**Polar metabolites of 4-month-old human brain organoids lacking PTEN, TP53 and NF1 compared with wild-type organoids**

Human iPSCs carrying CRISPR/Cas9 knockouts of PTEN, TP53 and NF1 were grown into brain organoids for four months and compared with organoids made from unedited cells. NF1 encodes neurofibromin, a GTPase-activating protein that switches off Ras, so its loss raises Ras–MAPK signalling. Unlike the wild-type organoids, this line also received the GSK3 inhibitor CHIR99021 and the MEK inhibitor PD0325901 during its first five days. Metabolites extracted from whole organoids were measured by HILIC LC-MS in negative ion mode.

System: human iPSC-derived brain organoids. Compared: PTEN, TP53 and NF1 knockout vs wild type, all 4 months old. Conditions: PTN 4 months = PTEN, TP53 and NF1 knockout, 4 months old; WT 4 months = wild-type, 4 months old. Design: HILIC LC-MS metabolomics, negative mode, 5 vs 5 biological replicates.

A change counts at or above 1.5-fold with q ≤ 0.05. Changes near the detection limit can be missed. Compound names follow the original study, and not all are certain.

Of 48 compounds tested, 7 were higher and 6 lower in “PTN 4 months” than in “WT 4 months”.

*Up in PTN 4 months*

| Compound | Factor | Replicates agreeing | q |
| --- | --- | --- | --- |
| Gluconic acid | 4.7× | 5/5 | 0.0005 |
| Xanthine | 3.7× | 5/5 | 0.001 |
| Sedoheptulose 7-phosphate | 3.5× | 5/5 | 0.0005 |
| Lactic acid | 2.9× | 5/5 | 0.009 |
| GMP | 2.6× | 5/5 | 0.002 |
| Glycerol 3-phosphate | 2.4× | 5/5 | 0.001 |
| IMP | 1.9× | 5/5 | 0.003 |

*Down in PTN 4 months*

| Molecule | Factor | Replicates agreeing | q |
| --- | --- | --- | --- |
| 2-Oxoglutaric acid | 6.3× | 5/5 | 0.001 |
| Phosphoenolpyruvic acid | 3.1× | 5/5 | 0.001 |
| Hypotaurine | 3× | 5/5 | 0.001 |
| myo-Inositol | 2.4× | 5/5 | 0.0007 |
| Glutathione disulfide | 2× | 5/5 | 0.001 |
| 3-Phosphoglyceric acid | 2× | 5/5 | 0.003 |

In the triple knockout, gluconic acid, xanthine, sedoheptulose 7-phosphate, lactic acid and the purine nucleotides GMP and IMP are higher. 2-Oxoglutaric acid drops sharply, and hypotaurine, phosphoenolpyruvic acid and myo-inositol also fall. Besides the genotype, this line differs from the wild type in its brief early inhibitor treatment and its clonal origin. Each replicate is a pool of three organoids grown from the same iPSC line, so the replicates are repeats from one donor rather than separate individuals.